Title: ctl-2 Peroxisomal catalase 1, Caenorhabditis elegans

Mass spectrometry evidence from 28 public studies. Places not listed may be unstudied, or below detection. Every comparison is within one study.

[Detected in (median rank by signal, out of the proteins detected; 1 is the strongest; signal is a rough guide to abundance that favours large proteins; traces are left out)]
* dauer larva | no. 240 of 3100 (1 study)
* intestine | no. 330 of 2100 (1 study)
* whole animal | no. 610 of 5000 (3 studies, 410 to 750)
* larva | no. 500 of 3300 (1 study)
* young adult | no. 690 of 5200 (2 studies, 460 to 910)
* L4 larva | no. 690 of 3800 (2 studies, 640 to 750)
* whole body (Caenorhabditis elegans with Salmonella enterica) | no. 210 of 320 (1 study)
* whole body | no. 920 of 4900 (8 studies, middle half 750 to 1100)
* whole worm | no. 530 of 1400 (1 study)
* whole organism | no. 910 of 4100 (6 studies, 270 to 1400)
* gravid adult | no. 850 of 3400 (1 study)
* gonad | no. 910 of 2500 (1 study)
* adult worm | no. 1200 of 2100 (1 study)

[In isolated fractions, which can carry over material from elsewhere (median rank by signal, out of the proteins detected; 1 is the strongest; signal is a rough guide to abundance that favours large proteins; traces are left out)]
* L4 larva, mitochondria | no. 220 of 5900 (1 study)
* whole-animal lysate, soluble fraction | no. 360 of 4000 (1 study)
* whole animal, polysomes | no. 350 of 2900 (1 study)
* whole animal, insoluble fraction | no. 1000 of 3900 (1 study)

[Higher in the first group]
* single whole adult Caenorhabditis elegans worms | adult day 10 vs adult day 1 | 1.5-fold (n=10)
* soluble fraction of lysate from non-synchronized hsp-17 deletion Caenorhabditis elegans heated at 37 °C | added Sip1 vs no added chaperone | 1.5-fold (n=4)
* whole adult C. elegans worms | daf-2(e1370) vs wild type, both at day 15 of adulthood | 2.6-fold (n=4)

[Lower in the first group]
* whole daf-2(e1370) mutant Caenorhabditis elegans larvae | L3 larvae (exiting dauer) vs dauer larvae | 2.8-fold (n=3)

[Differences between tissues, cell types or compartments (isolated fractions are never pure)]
* Caenorhabditis elegans | gonad vs intestine, single-worm tissue | 8.3-fold lower (n=6)
* Caenorhabditis elegans | gonad vs intestine, tissue pooled from five worms | 15-fold lower (n=4)
* Caenorhabditis elegans | gonad vs intestine | 21-fold lower (n=3)